Title: PBDC1 – Polysaccharide biosynthesis domain containing 1, Bos taurus

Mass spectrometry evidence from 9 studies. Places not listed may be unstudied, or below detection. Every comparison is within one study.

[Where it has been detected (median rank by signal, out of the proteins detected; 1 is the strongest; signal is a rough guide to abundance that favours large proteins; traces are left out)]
* testis | no. 920 of 4400 (1 study)
* corpus luteum | no. 1100 of 1700 (1 study)
* arcuate nucleus | no. 1800 of 4300 (1 study)
* blastocyst | no. 1300 of 2000 (1 study)
* kidney | no. 2400 of 5200 (1 study)
* granulosa cells | no. 2200 of 4100 (1 study)
* anterior pituitary | no. 2300 of 3800 (1 study)
* myoblasts | no. 2800 of 4800 (1 study)

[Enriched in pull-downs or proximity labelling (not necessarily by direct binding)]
* immunoprecipitates from bovine testis; anti-alpha4s pull-down vs OX8 control antibody pull-down: 7.7× (n=4)